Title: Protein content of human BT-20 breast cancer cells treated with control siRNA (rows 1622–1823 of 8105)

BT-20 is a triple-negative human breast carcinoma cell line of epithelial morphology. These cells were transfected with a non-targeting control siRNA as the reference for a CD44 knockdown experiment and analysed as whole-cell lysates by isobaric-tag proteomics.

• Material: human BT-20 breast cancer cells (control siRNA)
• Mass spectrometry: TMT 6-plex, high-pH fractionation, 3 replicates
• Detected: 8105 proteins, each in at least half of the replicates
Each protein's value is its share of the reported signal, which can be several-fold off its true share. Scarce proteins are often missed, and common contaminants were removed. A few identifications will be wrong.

1622. PLD1 [0.015%]
1623. SMARCD2 [0.015%]
1624. EEF1E1 [0.015%]
1625. BUB1B [0.015%]
1626. GALNT7 [0.015%]
1627. PITPNB [0.015%]
1628. CLTA [0.015%]
1629. TM9SF4 [0.015%]
1630. TMEM214 [0.015%]
1631. BZW2 [0.015%]
1632. RPL37 [0.015%]
1633. SRPRB [0.015%]
1634. POP1 [0.015%]
1635. CSK [0.015%]
1636. NIP7 [0.015%]
1637. TMED7 [0.015%]
1638. SLC25A10 [0.015%]
1639. TH1L [0.015%]
1640. RALB [0.015%]
1641. RBM12B [0.015%]
1642. DNAJC21 [0.015%]
1643. HNRNPH3 [0.015%]
1644. EXOC4 [0.015%]
1645. CLASP1 [0.015%]
1646. F11R [0.015%]
1647. IDE [0.015%]
1648. IST1 [0.015%]
1649. RPRD2 [0.015%]
1650. TACC3 [0.015%]
1651. CMAS [0.015%]
1652. SUN2 [0.015%]
1653. SLC44A2 [0.015%]
1654. ATP6V1C1 [0.015%]
1655. ME2 [0.015%]
1656. PARP4 [0.015%]
1657. TBL3 [0.015%]
1658. BOP1 [0.015%]
1659. RRAS2 [0.015%]
1660. ADAM17 [0.015%]
1661. NOTCH2 [0.015%]
1662. SRSF11 [0.015%]
1663. BNIP1 [0.015%]
1664. ARHGAP5 [0.015%]
1665. WDR12 [0.015%]
1666. CHAMP1 [0.015%]
1667. TM9SF1 [0.015%]
1668. TWF2 [0.015%]
1669. AGO2 [0.015%]
1670. MRPL11 [0.015%]
1671. EIF3E [0.015%]
1672. RPF2 [0.015%]
1673. NDUFS3 [0.015%]
1674. FMR1 [0.015%]
1675. CFDP1 [0.015%]
1676. UBE3C [0.015%]
1677. NCAPH [0.015%]
1678. CNNM4 [0.015%]
1679. TRIOBP [0.015%]
1680. PPP3CA [0.015%]
1681. FAM98B [0.015%]
1682. RPL14 [0.015%]
1683. EMC2 [0.015%]
1684. TBCD [0.015%]
1685. RRP1B [0.015%]
1686. ITSN1 [0.015%]
1687. OCRL [0.015%]
1688. DAD1 [0.015%]
1689. KIF14 [0.015%]
1690. ARHGEF7 [0.015%]
1691. TBL2 [0.015%]
1692. ESRP1 [0.015%]
1693. GLO1 [0.015%]
1694. UFD1 [0.015%]
1695. GNS [0.014%]
1696. SNTB2 [0.014%]
1697. YKT6 [0.014%]
1698. YTHDF1 [0.014%]
1699. STXBP2 [0.014%]
1700. RAB12 [0.014%]
1701. HNRNPH2 [0.014%]
1702. CDH3 [0.014%]
1703. MRPS26 [0.014%]
1704. BTF3 [0.014%]
1705. NUTF2 [0.014%]
1706. CTPS2 [0.014%]
1707. NELFE [0.014%]
1708. ZMYM2 [0.014%]
1709. NNT [0.014%]
1710. STAM [0.014%]
1711. ITCH [0.014%]
1712. CSNK1A1 [0.014%]
1713. GOLM1 [0.014%]
1714. GBP1 [0.014%]
1715. PDCD10 [0.014%]
1716. GNAQ [0.014%]
1717. CPSF2 [0.014%]
1718. PPP2R5A [0.014%]
1719. SNX9 [0.014%]
1720. PSMB5 [0.014%]
1721. CUX1 [0.014%]
1722. STX5 [0.014%]
1723. TM9SF2 [0.014%]
1724. UBE2N [0.014%]
1725. MAP9 [0.014%]
1726. XAB2 [0.014%]
1727. LMAN2L [0.014%]
1728. HMGCL [0.014%]
1729. GDI1 [0.014%]
1730. PRRC2B [0.014%]
1731. VAT1 [0.014%]
1732. CROT [0.014%]
1733. CTPS1 [0.014%]
1734. H1-3 [0.014%]
1735. PAK4 [0.014%]
1736. PSME4 [0.014%]
1737. USP39 [0.014%]
1738. LGALS3 [0.014%]
1739. RPL36AL [0.014%]
1740. CDC27 [0.014%]
1741. STK10 [0.014%]
1742. MRPL37 [0.014%]
1743. REXO4 [0.014%]
1744. REXO2 [0.014%]
1745. RBM15 [0.014%]
1746. ZNF148 [0.014%]
1747. GATB [0.014%]
1748. DNPEP [0.014%]
1749. SNRPA1 [0.014%]
1750. SELENBP1 [0.014%]
1751. L2HGDH [0.014%]
1752. RTN4IP1 [0.014%]
1753. SCAF11 [0.014%]
1754. ELAC2 [0.014%]
1755. GNL1 [0.014%]
1756. SLC35B2 [0.014%]
1757. MECP2 [0.014%]
1758. PLEKHA6 [0.014%]
1759. SPTLC1 [0.014%]
1760. SEC23IP [0.014%]
1761. SLC25A13 [0.014%]
1762. RBM47 [0.014%]
1763. GFUS [0.014%]
1764. RBM34 [0.014%]
1765. TMEM131L [0.014%]
1766. PCF11 [0.014%]
1767. PWP2 [0.014%]
1768. TOM1L2 [0.014%]
1769. PTPN6 [0.014%]
1770. MRPS28 [0.014%]
1771. RNMT [0.014%]
1772. SLK [0.014%]
1773. MTHFD1L [0.014%]
1774. SLC25A1 [0.014%]
1775. PRPF31 [0.014%]
1776. EIF3F [0.014%]
1777. ERLIN1 [0.014%]
1778. ARPC1A [0.014%]
1779. HAT1 [0.014%]
1780. STRN [0.014%]
1781. BANF1 [0.014%]
1782. BCAT2 [0.014%]
1783. RPL35 [0.014%]
1784. PHF14 [0.014%]
1785. PPP1R7 [0.014%]
1786. NOC3L [0.014%]
1787. MAT2A [0.014%]
1788. IRF2BP2 [0.014%]
1789. SEC13 [0.014%]
1790. SRCIN1 [0.014%]
1791. COPS3 [0.014%]
1792. PDXK [0.014%]
1793. KPNA6 [0.014%]
1794. NT5C3A [0.014%]
1795. UBE2O [0.014%]
1796. CLPTM1 [0.014%]
1797. ARHGEF2 [0.014%]
1798. SMPD4 [0.014%]
1799. TJP3 [0.014%]
1800. PYGB [0.014%]
1801. RAB5A [0.014%]
1802. ALDH5A1 [0.014%]
1803. ARID1B [0.014%]
1804. TARS2 [0.014%]
1805. MRTO4 [0.014%]
1806. PPFIA1 [0.014%]
1807. MRPL39 [0.014%]
1808. CUL3 [0.014%]
1809. TNFAIP2 [0.014%]
1810. AGFG1 [0.014%]
1811. SLC16A1 [0.014%]
1812. PACSIN1 [0.014%]
1813. ARHGAP12 [0.014%]
1814. PIP4K2C [0.014%]
1815. H1-10 [0.014%]
1816. BUB3 [0.014%]
1817. CDK13 [0.014%]
1818. PLEKHA7 [0.014%]
1819. ILVBL [0.014%]
1820. WDR36 [0.014%]
1821. HERC4 [0.013%]
1822. PCMT1 [0.013%]
1823. ATP6V0A1 [0.013%]